Possible thiol-disulfide oxidoreductase (BT_2845), Bacteroides thetaiotaomicron [Q8A3V9]

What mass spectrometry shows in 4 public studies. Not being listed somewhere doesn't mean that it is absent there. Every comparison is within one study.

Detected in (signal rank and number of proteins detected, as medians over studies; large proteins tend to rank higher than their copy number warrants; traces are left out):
- cultured cells: no. 1100 of 2000 (3 studies, 1000 to 1300)
- cultured cells (Bacteroides thetaiotaomicron with Agathobacter rectalis): no. 1200 of 2000 (1 study)

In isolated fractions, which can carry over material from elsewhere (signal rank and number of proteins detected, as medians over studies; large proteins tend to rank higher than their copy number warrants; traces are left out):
- cultured cells, membranes: no. 370 of 3200 (1 study)